== LZTFL1 Leucine zipper transcription factor-like protein 1 in Macaca fascicularis [Q4R6V9] ==

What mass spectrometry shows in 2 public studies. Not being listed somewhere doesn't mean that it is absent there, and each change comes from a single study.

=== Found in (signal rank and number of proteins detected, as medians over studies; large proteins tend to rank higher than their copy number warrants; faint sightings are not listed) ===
  sperm; no. 630 of 1500 (1 study)
  spinal cord; no. 2000 of 5200 (1 study)
  cerebral cortex; no. 2400 of 5300 (1 study)